Canis lupus PSAP – Prosaposin

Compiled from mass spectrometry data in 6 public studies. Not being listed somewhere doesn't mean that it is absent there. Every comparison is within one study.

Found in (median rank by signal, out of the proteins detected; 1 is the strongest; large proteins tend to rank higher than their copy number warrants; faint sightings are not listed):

endothelial colony-forming cells: #77 of 7200 (1 study)
cerebrospinal fluid: #110 of 1000 (1 study)

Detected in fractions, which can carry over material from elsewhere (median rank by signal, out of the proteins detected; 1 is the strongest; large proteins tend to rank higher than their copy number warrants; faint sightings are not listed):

cerebrospinal fluid, SEC fraction 5: #54 of 1200 (1 study)
cerebrospinal fluid, SEC fraction 4: #75 of 1100 (1 study)
cerebrospinal fluid, depleted of abundant proteins: #100 of 1100 (1 study)
adipose-derived mesenchymal stem cells, culture medium: #86 of 580 (2 studies, 59 to 110)
MDCK cells, extracellular vesicles: #110 of 780 (1 study)
cerebrospinal fluid, extracellular vesicles: #140 of 1300 (1 study)
cecum, mucus: #560 of 2700 (1 study)
ileum, mucus: #620 of 3100 (1 study)
jejunum, mucus: #700 of 3500 (1 study)
distal colon, mucus: #830 of 3600 (1 study)
duodenum, mucus: #830 of 3300 (1 study)
proximal colon, mucus: #840 of 3200 (1 study)

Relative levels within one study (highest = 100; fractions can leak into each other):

fractions of cerebrospinal fluid: SEC fraction 5 100, SEC fraction 4 80, depleted of abundant proteins 59, whole 42, down to extracellular vesicles 29

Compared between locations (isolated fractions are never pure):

SEC fraction 3 vs SEC fraction 4 [pooled cerebrospinal fluid from dogs]: 4.3x lower (n=3)
SEC fraction 3 vs SEC fraction 5 [pooled cerebrospinal fluid from dogs]: 4.3x lower (n=3)